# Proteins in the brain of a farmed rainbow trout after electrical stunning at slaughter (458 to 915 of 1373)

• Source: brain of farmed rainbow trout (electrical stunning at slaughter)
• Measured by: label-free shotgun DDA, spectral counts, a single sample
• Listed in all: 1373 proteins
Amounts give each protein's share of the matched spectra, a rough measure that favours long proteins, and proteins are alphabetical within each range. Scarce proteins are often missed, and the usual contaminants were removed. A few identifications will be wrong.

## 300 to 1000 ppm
• A0A8C7CIN3 1-phosphatidylinositol 4-kinase
• A0A8C7CUL6 Hypoxanthine phosphoribosyltransferase
• A0A8C7DH03 Interleukin enhancer binding factor 3b
• A0A8C7FXU3 Isovaleryl-CoA dehydrogenase, mitochondrial
• A0A8C7G9Q3 Proteasome subunit alpha type
• A0A8C7GE74 Si:dkey-32e23.4
• A0A8C7GHC8 Isoleucine--tRNA ligase
• A0A8C7GQ00 Misshapen-like kinase 1
• A0A8C7H9L5 ELKS/RAB6-interacting/CAST family member 2
• A0A8C7I5B6 von Willebrand factor A domain containing 8
• A0A8C7IMP3 Carnitine O-palmitoyltransferase
• A0A8C7IZF3 Triosephosphate isomerase
• A0A8C7J5D2 Glutaredoxin 3
• A0A8C7J6Y1 Solute carrier family 25 member 13
• A0A8C7K6L0 Discs, large homolog 1 (Drosophila)
• A0A8C7KTT2 Vesicle amine transport 1-like
• A0A8C7L8D4 Ubiquitin-40S ribosomal protein S27a
• A0A8C7LEV5 Spectrin beta chain
• A0A8C7LKT1 T-complex 11, testis-specific-like 1
• A0A8C7M1N1 Selenoprotein J
• A0A8C7MWD4 Glutamine amidotransferase like class 1 domain containing 3A
• A0A8C7NGC2 Plectin b
• A0A8C7NI00 2',3'-cyclic-nucleotide 3'-phosphodiesterase
• A0A8C7NVN0 TBC1 domain family, member 24
• A0A8C7NYK3 Protein disulfide-isomerase A4
• A0A8C7P276 Septin
• A0A8C7P2A5 Fibronectin
• A0A8C7PE44 Transporter
• A0A8C7PUD9 Solute carrier family 44 member 2
• A0A8C7PUH3 Asparagine synthetase [glutamine-hydrolyzing]
• A0A8C7PVG8 Serine hydroxymethyltransferase
• A0A8C7PYV6 Si:dkey-276j7.1
• A0A8C7QA97 RAB11 binding and LisH domain, coiled-coil and HEAT repeat containing
• A0A8C7QKU2 Nucleosome assembly protein 1-like 1
• A0A8C7R4M5 Striatin domain-containing protein
• A0A8C7R6X7 ANK_REP_REGION domain-containing protein
• A0A8C7R8E9 Far upstream element (FUSE) binding protein 1
• A0A8C7RSJ8 Aspartate aminotransferase
• A0A8C7S7W6 IF rod domain-containing protein
• A0A8C7S892 Sodium/potassium-transporting ATPase subunit beta
• A0A8C7SDV7 Glyoxylate reductase/hydroxypyruvate reductase a
• A0A8C7SDV9 UDP-glucose glycoprotein glucosyltransferase 1
• A0A8C7SPI1 Matrin-type domain-containing protein
• A0A8C7T317 Branched-chain-amino-acid aminotransferase
• A0A8C7T3B6 Protein Z, vitamin K-dependent plasma glycoprotein a
• A0A8C7T5G9 Small G protein signaling modulator 1b
• A0A8C7TUY3 Splicing factor, proline-and glutamine-rich
• A0A8C7V074 IF rod domain-containing protein
• A0A8C7V2K8 Drebrin-like b
• A0A8C7V393 Ankyrin 1, erythrocytic b
• A0A8C7VV93 Thymidine phosphorylase
• A0A8C7VWM3 DUF4596 domain-containing protein
• A0A8C7VYT8 Eukaryotic translation initiation factor 2 subunit 1
• A0A8C7W0I8 Actin-related protein 2/3 complex subunit
• A0A8C8HBT6 CAP, adenylate cyclase-associated protein 1 (yeast)
• A0A8K9UFN5 Transket_pyr domain-containing protein
• A0A8K9UFR8 Annexin
• A0A8K9UGC8 Phosphoglucomutase 2
• A0A8K9UHZ3 ATP-dependent RNA helicase DDX1
• A0A8K9UII4 Tripeptidyl-peptidase 2
• A0A8K9UQ02 Ankyrin-2
• A0A8K9US22 Low density lipoprotein receptor-related protein 1Ab
• A0A8K9UTV0 PDZ domain-containing protein
• A0A8K9UVR3 CASK interacting protein 1
• A0A8K9WX66 Fascin
• A0A8K9X4P6 cAMP-dependent protein kinase type I-beta regulatory subunit
• A0A8K9X7C2 Microtubule-associated protein 1Aa
• A0A8L0DJB7 Phosphatidylinositol transfer protein, alpha b
• acot7 Acyl-CoA thioesterase 7
• ACTR2 Actin-related protein 2
• ALDOA Fructose-bisphosphate aldolase
• ANP32E Acidic (leucine-rich) nuclear phosphoprotein 32 family, member E
• ATIC Bifunctional purine biosynthesis protein ATIC
• auh AU RNA binding methylglutaconyl-CoA hydratase
• cahz Carbonic anhydrase
• CHDH Choline dehydrogenase
• CKB Creatine kinase
• COQ6 Ubiquinone biosynthesis monooxygenase COQ6, mitochondrial
• CORO1B Coronin
• CYB5R1 NADH-cytochrome b5 reductase
• e3 Type II keratin E3
• EIF3C Eukaryotic translation initiation factor 3 subunit C
• EPB41L2 Erythrocyte membrane protein band 4.1 like 2
• fbxo2 F-box protein 2
• gbe1 1,4-alpha-glucan branching enzyme
• GLUL Glutamine synthetase
• GSONMT00002188001 Phosphate carrier protein, mitochondrial
• GSONMT00002651001 Microtubule-associated protein 6b
• GSONMT00002838001 Proteasome subunit alpha type
• GSONMT00003741001 DnaJ homolog subfamily A member 2
• GSONMT00004281001 Septin
• GSONMT00005231001 HMA domain-containing protein
• GSONMT00005312001 Chaperonin containing TCP1, subunit 6A (zeta 1)
• GSONMT00006391001 Peptidylprolyl isomerase
• GSONMT00006393001 NSFL1 cofactor p47
• GSONMT00006641001 NADH dehydrogenase [ubiquinone] 1 alpha subcomplex subunit 8
• GSONMT00006832001 Eukaryotic translation initiation factor 5A
• GSONMT00007597001 Ubiquitin carboxyl-terminal hydrolase
• GSONMT00007811001 Matrin-3
• GSONMT00008957001 WH1 domain-containing protein
• GSONMT00009304001 Complement component 1 Q subcomponent-binding protein, mitochondrial
• GSONMT00010279001 Xaa-Pro dipeptidase
• GSONMT00013114001 Aminomethyltransferase
• GSONMT00013316001 Gelsolin
• GSONMT00013545001 Seizure related 6 homolog (mouse)-like
• GSONMT00016242001 Heterogeneous nuclear ribonucleoprotein A/B
• GSONMT00016342001 Secretogranin-2
• GSONMT00017162001 S-(hydroxymethyl)glutathione dehydrogenase
• GSONMT00017457001 Dynein light intermediate chain
• GSONMT00017768001 Methylmalonyl-CoA mutase, mitochondrial
• GSONMT00017776001 Superoxide dismutase
• GSONMT00017903001 Ran-specific GTPase-activating protein
• GSONMT00018057001 Inorganic diphosphatase
• GSONMT00018226001 Isoleucine--tRNA ligase
• GSONMT00018656001 Nucleolin
• GSONMT00022416001 EH domain-containing protein 3
• GSONMT00023305001 AIRC domain-containing protein
• GSONMT00023540001 Heterogeneous nuclear ribonucleoprotein H
• GSONMT00027468001 Malate dehydrogenase, cytoplasmic
• GSONMT00029222001 Importin N-terminal domain-containing protein
• GSONMT00029471001 BLVR domain-containing protein
• GSONMT00029798001 Acyl-coenzyme A oxidase
• GSONMT00032095001 Splicing factor 3b, subunit 1
• GSONMT00032114001 Calreticulin
• GSONMT00032368001 Ras-related protein Rab-6A
• GSONMT00032733001 Annexin
• GSONMT00033050001 Elongation factor 1-beta
• GSONMT00034227001 Glutamine--tRNA ligase
• GSONMT00035503001 Carn_acyltransf domain-containing protein
• GSONMT00035681001 Glucose-6-phosphate 1-dehydrogenase
• GSONMT00036735001 Rho GDP-dissociation inhibitor 1
• GSONMT00036952001 Calcium-transporting ATPase
• GSONMT00038478001 Carnitine O-palmitoyltransferase 2, mitochondrial
• GSONMT00038574001 Aromatase
• GSONMT00040819001 S100 calcium binding protein, beta (neural)
• GSONMT00045111001 Cytochrome c oxidase subunit
• GSONMT00045588001 GRIP1-associated protein 1-like
• GSONMT00045968001 NADH-cytochrome b5 reductase
• GSONMT00048302001 Cysteine desulfurase, mitochondrial
• GSONMT00049496001 Palmitoyl-protein hydrolase
• GSONMT00050112001 Matrin-type domain-containing protein
• GSONMT00050682001 Calpain, small subunit 1 a
• GSONMT00053745001 Tr-type G domain-containing protein
• GSONMT00054331001 DNA-(apurinic or apyrimidinic site) lyase
• GSONMT00054806001 ANK_REP_REGION domain-containing protein
• GSONMT00054938001 Peptidase_M24 domain-containing protein
• GSONMT00057334001 Aldolase_II domain-containing protein
• GSONMT00058133001 GLOBIN domain-containing protein
• GSONMT00058901001 MPN domain-containing protein
• GSONMT00058994001 Fibrinogen gamma chain
• GSONMT00059811001 DNA-(apurinic or apyrimidinic site) endonuclease
• GSONMT00060957001 Tetraspanin
• GSONMT00061467001 Coatomer subunit alpha
• GSONMT00061827001 SH3 domain-containing protein
• GSONMT00062185001 40S ribosomal protein S4
• GSONMT00062421001 Profilin
• GSONMT00063218001 Tryptophan--tRNA ligase, cytoplasmic
• GSONMT00064110001 Rho GTPase activating protein 1
• GSONMT00064121001 Mitochondrial carrier homolog 2
• GSONMT00065417001 Ubiquinol-cytochrome c reductase core protein 1
• GSONMT00065439001 Ras-related protein Rab-7a
• GSONMT00065440001 Dolichyl-diphosphooligosaccharide--protein glycosyltransferase subunit 1
• GSONMT00065910001 Dihydrolipoyl dehydrogenase
• GSONMT00065983001 Chromobox homolog 1b (HP1 beta homolog Drosophila)
• GSONMT00066865001 Electron transfer flavoprotein-ubiquinone oxidoreductase
• GSONMT00067160001 Histone H2A
• GSONMT00067385001 Eukaryotic translation initiation factor 4H
• GSONMT00067802001 Transitional endoplasmic reticulum ATPase
• GSONMT00068292001 Neuromodulin N-terminal domain-containing protein
• GSONMT00068790001 Electron transfer flavoprotein subunit alpha
• GSONMT00069675001 CG057 protein
• GSONMT00069721001 Myelin basic protein
• GSONMT00069791001 Proteasome subunit beta
• GSONMT00069904001 26S proteasome non-ATPase regulatory subunit 4
• GSONMT00070130001 ADP-ribosylation factor-like protein 3
• GSONMT00070980001 3-hydroxyisobutyryl-CoA hydrolase, mitochondrial
• GSONMT00071290001 Leukotriene A(4) hydrolase
• GSONMT00071530001 Proteasome subunit beta
• GSONMT00072030001 Ferritin
• GSONMT00072171001 Hydroxysteroid dehydrogenase like 1
• GSONMT00072499001 Protein SET
• GSONMT00072505001 Endophilin-B2-like
• GSONMT00073078001 Transcription factor BTF3
• GSONMT00073774001 UBC core domain-containing protein
• GSONMT00074051001 Complexin 2, like
• GSONMT00074850001 HELP domain-containing protein
• GSONMT00075675001 Scaffold attachment factor B2
• GSONMT00076081001 Succinate dehydrogenase [ubiquinone] iron-sulfur subunit, mitochondrial
• GSONMT00077754001 NADH dehydrogenase [ubiquinone] 1 alpha subcomplex subunit 10, mitochondrial
• GSONMT00077808001 Sodium/potassium-transporting ATPase subunit beta
• GSONMT00078604001 Transgelin
• GSONMT00078608001 Apolipoprotein A-I
• GSONMT00078625001 Neuromodulin
• GSONMT00079031001 Dynein light chain
• GSONMT00079800001 Laminin subunit gamma-1
• GSONMT00079883001 Vacuolar protein sorting-associated protein 35
• GSONMT00080886001 Heterogeneous nuclear ribonucleoprotein Ua
• GSONMT00082382001 Electron transfer flavoprotein subunit beta
• GSONMT00082407001 Myelin-associated glycoprotein-like
• GSONMT00082575001 Alcohol dehydrogenase (NADP(+))
• hbb1 Hemoglobin subunit beta-1
• HCFC1 Host cell factor C1
• HRAS HRas proto-oncogene, GTPase
• ina Internexin neuronal intermediate filament protein alpha
• ipo5 importin-5
• ktn1 Kinectin 1
• LOC109864558 Myotubularin-related protein 5
• LOC109870885 S-formylglutathione hydrolase
• LOC109871860 Collagen alpha-2(VI) chain-like
• LOC109872213 Glutamate decarboxylase 1
• LOC109875278 Non-specific serine/threonine protein kinase
• LOC109876076 Uncharacterized LOC109876076
• LOC109876460 Heterogeneous nuclear ribonucleoprotein K
• LOC109877076 UTP--glucose-1-phosphate uridylyltransferase
• LOC109878893 [Tau protein] kinase
• LOC109880352 CD9 antigen-like
• LOC109880372 AP complex subunit beta
• LOC109885963 Cathepsin D
• LOC109890319 Solute carrier family 12 member 5
• LOC109893369 Calcium/calmodulin-dependent protein kinase type 1
• LOC109898284 Adenylosuccinate lyase
• LOC109898706 Branched-chain-amino-acid aminotransferase
• LOC109898999 Pyruvate dehydrogenase E1 component subunit alpha
• LOC109899286 LIM zinc-binding domain-containing Nebulette
• LOC109907934 EF-hand domain-containing protein D2
• LOC109908087 MICOS complex subunit mic25a
• LOC110500404 Astrocytic phosphoprotein PEA-15
• LOC110500490 Apoptotic chromatin condensation inducer 1b
• LOC110502626 IF rod domain-containing protein
• LOC110507491 Si:ch211-137a8.4
• LOC110508494 Pre-B-cell leukemia homeobox interacting protein 1b
• LOC110515614 Coronin
• LOC110518105 Phospholysine phosphohistidine inorganic pyrophosphate phosphatase
• LOC110520216 Zgc:162396
• LOC110520756 Succinate dehydrogenase [ubiquinone] flavoprotein subunit, mitochondrial
• LOC110526846 26S proteasome non-ATPase regulatory subunit 13
• LOC110533353 Heat shock protein 4a
• LOC110537336 Tubulin polymerization-promoting protein family member 3
• LOC112226089 Hemoglobin subunit beta-like
• LOC112234724 Complement component 4
• LOC112254286 Rap1 GTPase-GDP dissociation stimulator 1-like
• LOC112256252 GTP-binding nuclear protein Ran
• LOC112264337 non-specific serine/threonine protein kinase
• LOC116359938 ATP synthase subunit f, mitochondrial
• LOC116374491 Glial fibrillary acidic protein
• LOC118936256 LanC antibiotic synthetase component C-like 1 (bacterial)
• LOC118936807 Calcium/calmodulin-dependent protein kinase
• mao Amine oxidase [flavin-containing]
• NDUFA5 NADH dehydrogenase [ubiquinone] 1 alpha subcomplex subunit 5
• NRCAM Neuronal cell adhesion molecule-like
• PAFAH1B1 Lissencephaly-1 homolog
• pdhx Dihydrolipoamide acetyltransferase component of pyruvate dehydrogenase complex
• PIN1 Peptidyl-prolyl cis-trans isomerase
• PITRM1 Presequence protease, mitochondrial
• PROF1 Profilin
• psat1 Phosphoserine aminotransferase
• psd6 26S proteasome non-ATPase regulatory subunit 6
• PSMD12 Proteasome 26S subunit, non-ATPase 12
• psmd8 26S proteasome non-ATPase regulatory subunit 8
• ptprn receptor-type tyrosine-protein phosphatase-like N isoform X1
• RPS2 40S ribosomal protein S2
• RPS3A 40S ribosomal protein S3a
• RTN11 Reticulon
• SCCPDH Saccharopine dehydrogenase (putative)
• sec22bb SEC22 homolog B, vesicle trafficking protein b
• slc32a1 Aa_trans domain-containing protein
• SLC6A1 Transporter
• stmn1b Stathmin
• SUCLG1 Succinate--CoA ligase
• suclg2 Succinate--CoA ligase
• swap70 Switching B cell complex subunit SWAP70
• tars1 Threonine--tRNA ligase
• TPPP Tubulin polymerization promoting protein
• VCL Vinculin

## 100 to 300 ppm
• A0A8C7C6X3 Amino acid transporter
• A0A8C7DL70 Creatine kinase
• A0A8C7DP78 Protein kinase C
• A0A8C7F982 Ice nucleation protein
• A0A8C7FR73 ATP synthase subunit O, mitochondrial
• A0A8C7G439 Sorbitol dehydrogenase
• A0A8C7GPN7 Cell adhesion molecule 2b
• A0A8C7GX30 Acyl-CoA binding domain containing 7
• A0A8C7J258 Calcium/calmodulin-dependent protein kinase
• A0A8C7LG69 SEC31 homolog B, COPII coat complex component
• A0A8C7LNR0 Receptor expression-enhancing protein
• A0A8C7P3A9 Protein kinase C delta type
• A0A8C7P610 Protein disulfide-isomerase
• A0A8C7PEB1 Heterogeneous nuclear ribonucleoprotein M
• A0A8C7RNE1 Ubiquitin-like modifier activating enzyme 1
• A0A8C7SSK6 Methylcrotonoyl-CoA carboxylase 1 (alpha)
• A0A8C7U905 Calcium-transporting ATPase
• A0A8C7UHN6 Epsin 1b
• A0A8C7VLA3 Centrosomal protein 170Ab
• A0A8C7W1J3 Neurofilament medium polypeptide
• A0A8C8HMH6 Septin
• A0A8C8IVB6 Glutamine synthetase
• A0A8K9V4T2 SH3GL interacting endocytic adaptor 1a
• A0A8K9VCD7 Si:dkey-178k16.1
• A0A8K9VF79 Huntingtin
• A0A8K9WT75 Calcium/calmodulin-dependent protein kinase (CaM kinase) II beta 1
• A0A8K9X895 PDS5 cohesin associated factor A
• A0A8L0DTP7 Calcium-transporting ATPase
• ABLIM2 Actin binding LIM protein family member 2
• APMAP Adipocyte plasma membrane-associated protein
• ARL6IP5 PRA1 family protein
• C1BH75 NADH dehydrogenase [ubiquinone] iron-sulfur protein 5
• cfi Complement factor I
• col1a1b Collagen, type I, alpha 1b
• CSTEINMANNI_LOCUS1409476 PIPK domain-containing protein
• CSTEINMANNI_LOCUS758296 Secretory carrier-associated membrane protein
• DDAH1 Dimethylargininase
• DLST Dihydrolipoyllysine-residue succinyltransferase component of 2-oxoglutarate dehydrogenase complex, mitochondrial
• GPM6B Glycoprotein M6B
• GS04 Glutamine synthetase
• GSONMT00001714001 Cytoskeleton associated protein 5
• GSONMT00001870001 RRM domain-containing protein
• GSONMT00003461001 RRM domain-containing protein
• GSONMT00004795001 FAD synthase
• GSONMT00004889001 PrdX deacylase domain-containing protein 1
• GSONMT00005182001 C-terminal-binding protein 1-like
• GSONMT00006563001 Propionyl-CoA carboxylase subunit beta
• GSONMT00007206001 Voltage-dependent anion-selective channel protein 1
• GSONMT00009641001 Fatty acid binding protein 11b
• GSONMT00009768001 Major vault protein
• GSONMT00011405001 Carbonyl reductase (NADPH)
• GSONMT00012180001 Synembryn-A
• GSONMT00012520001 Ras-related protein Rab-7a
• GSONMT00013079001 LRRcap domain-containing protein
• GSONMT00013472001 Myelin proteolipid protein-like
• GSONMT00014674001 Cytochrome P450, family 2, subfamily X, polypeptide 9
• GSONMT00015270001 Platelet-activating factor acetylhydrolase IB subunit alpha2
• GSONMT00015495001 60S ribosomal protein L27a
• GSONMT00015988001 Voltage-dependent anion-selective channel protein 3
• GSONMT00017799001 ATP-dependent Clp protease proteolytic subunit
• GSONMT00018464001 Adaptin_N domain-containing protein
• GSONMT00019829001 Chromobox protein homolog 3-like
• GSONMT00020095001 Kinesin-like protein
• GSONMT00020711001 Calcium binding protein 39
• GSONMT00021427001 Extended synaptotagmin-like protein 1b
• GSONMT00021593001 NADH dehydrogenase [ubiquinone] 1 beta subcomplex subunit 8, mitochondrial
• GSONMT00022604001 Adenosine kinase
• GSONMT00022713001 Catechol O-methyltransferase
• GSONMT00025304001 COP9 signalosome complex subunit 2
• GSONMT00028841001 Stress-induced-phosphoprotein 1
• GSONMT00028878001 Vesicle-fusing ATPase
• GSONMT00032092001 Chaperonin 10
• GSONMT00032740001 Catalase
• GSONMT00033207001 Farnesyltransferase, CAAX box, alpha
• GSONMT00033934001 MARVEL domain-containing protein
• GSONMT00034460001 Inositol-3-phosphate synthase
• GSONMT00035502001 Serine/threonine-protein phosphatase 2A activator
• GSONMT00038028001 Arginine--tRNA ligase, cytoplasmic
• GSONMT00038458001 Syntaxin binding protein 3
• GSONMT00038926001 Double-stranded RNA-specific editase 1
• GSONMT00039917001 Glycerol-3-phosphate dehydrogenase
• GSONMT00041770001 Adaptin ear-binding coat-associated protein 1
• GSONMT00043637001 Fructose-bisphosphate aldolase
• GSONMT00043864001 Aldo_ket_red domain-containing protein
• GSONMT00044124001 Fibrillar collagen NC1 domain-containing protein
• GSONMT00044416001 Lanosterol 14-alpha demethylase
• GSONMT00045526001 RRM domain-containing protein
• GSONMT00045553001 Eukaryotic translation initiation factor 5
• GSONMT00045629001 Protein kinase domain-containing protein
• GSONMT00046460001 Calreticulin
• GSONMT00046594001 FYVE-type domain-containing protein
• GSONMT00046680001 AP-3 complex subunit mu-2
• GSONMT00048310001 Proteasome inhibitor PI31 subunit
• GSONMT00049639001 Hexokinase
• GSONMT00050118001 Palmitoyl-protein thioesterase ABHD10, mitochondrial
• GSONMT00051785001 Protein kinase domain-containing protein
• GSONMT00052006001 Synaptic vesicle glycoprotein 2A
• GSONMT00052029001 [Tau protein] kinase
• GSONMT00053585001 High mobility group protein B3
• GSONMT00055973001 Eukaryotic translation initiation factor 4E family member 1c
• GSONMT00056678001 Peroxiredoxin-6
• GSONMT00059902001 Fibronectin type-III domain-containing protein
• GSONMT00060776001 C-CAP/cofactor C-like domain-containing protein
• GSONMT00061941001 Coatomer subunit gamma
• GSONMT00063458001 Tubulin polymerization-promoting protein family member 3
• GSONMT00064112001 Prothrombin
• GSONMT00064557001 Cytosolic purine 5'-nucleotidase
• GSONMT00065103001 Non-specific serine/threonine protein kinase
• GSONMT00065766001 Epoxide hydrolase
• GSONMT00065779001 Non-POU domain containing, octamer-binding
• GSONMT00065838001 Carnitine deficiency-associated gene expressed in ventricle 3
• GSONMT00065869001 Calnexin
• GSONMT00066998001 Lysine--tRNA ligase
• GSONMT00067700001 Prion protein 2
• GSONMT00068715001 40S ribosomal protein S17
• GSONMT00071585001 40S ribosomal protein S18
• GSONMT00071619001 Si:dkey-16m19.1
• GSONMT00072239001 Protein-L-isoaspartate O-methyltransferase
• GSONMT00072380001 Thimet oligopeptidase 1
• GSONMT00072387001 Dihydrolipoamide acetyltransferase component of pyruvate dehydrogenase complex
• GSONMT00072625001 116 kDa U5 small nuclear ribonucleoprotein component
• GSONMT00072947001 CB1 cannabinoid receptor-interacting protein 1
• GSONMT00073295001 RNA helicase
• GSONMT00073471001 Calreticulin
• GSONMT00073848001 Arginyl aminopeptidase (aminopeptidase B)
• GSONMT00074055001 Clathrin light chain
• GSONMT00074058001 N-acetylneuraminate-9-phosphate synthase
• GSONMT00074307001 MARCKS-related protein
• GSONMT00074625001 Secernin-3
• GSONMT00075319001 Microtubule-associated protein 6
• GSONMT00075535001 Carbonic anhydrase VIII
• GSONMT00075686001 Calreticulin
• GSONMT00076716001 Heat shock protein 4 like
• GSONMT00077010001 Septin
• GSONMT00077770001 Cystatin
• GSONMT00077914001 Nucleolin
• GSONMT00077991001 Proteasome subunit alpha type
• GSONMT00078389001 Mitochondrial Rho GTPase
• GSONMT00078581001 AAA domain-containing protein
• GSONMT00078957001 Small nuclear ribonucleoprotein 200 (U5)
• GSONMT00079023001 Glyoxalase domain containing 4
• GSONMT00079030001 Splicing factor, arginine/serine-rich 1
• GSONMT00079803001 RNA helicase
• GSONMT00079988001 Chromobox homolog 5 (HP1 alpha homolog, Drosophila)
• GSONMT00080042001 SUMO-activating enzyme subunit 2
• GSONMT00080110001 F-actin-capping protein subunit alpha
• GSONMT00080253001 Dynactin subunit 4
• GSONMT00080991001 Microtubule-associated protein RP/EB family member 1
• GSONMT00081520001 ATP synthase subunit e, mitochondrial
• GSONMT00081683001 Mannose-6-phosphate isomerase
• ipyr Inorganic diphosphatase
• LOC106577531 basal cell adhesion molecule-like isoform X3
• LOC109868716 Dihydropyrimidinase-related protein 2
• LOC109871476 Cell adhesion molecule 3-like
• LOC109872945 Pyruvate carboxylase
• LOC109875226 Cell adhesion molecule 3-like
• LOC109877393 Vesicular glutamate transporter 1-like
• LOC109880249 Contactin-1a-like
• LOC109883045 Anion exchange protein
• LOC109888594 Jupiter microtubule associated homolog 1-like
• LOC109896651 Nuclear receptor-interacting protein 2
• LOC109905284 Peptidyl-prolyl cis-trans isomerase D-like
• LOC109909970 Tissue factor
• LOC110485134 M20_dimer domain-containing protein
• LOC110487045 Chondroitin sulfate proteoglycan 5a
• LOC110503942 Brevican
• LOC110504661 Si:ch211-114c17.1
• LOC110508321 ATP-sensitive inward rectifier potassium channel 10-like
• LOC110511912 Tubulin alpha chain
• LOC110522011 Protein disulfide-isomerase A6
• LOC110526403 Ubiquitin carboxyl-terminal hydrolase
• LOC110533821 MICOS complex subunit
• LOC110536397 Purine-rich element binding protein Ba
• LOC112234167 Inositol-1-monophosphatase
• LOC112250400 Synaptosome associated protein 91b
• LOC112264340 N-myc downstream regulated 1a
• mpz Myelin protein zero
• NCAM1 Neural cell adhesion molecule 1 isoform 1
• ndufa3 NADH dehydrogenase [ubiquinone] 1 alpha subcomplex subunit 3
• pvrl2l PVR cell adhesion molecule related 2 like
• RAP1GDS1 Rap1 GTPase-GDP dissociation stimulator 1-like
• TMEM30A Cell cycle control protein
• TXNL1 Thioredoxin like 1
• YWHAQ 14-3-3 protein theta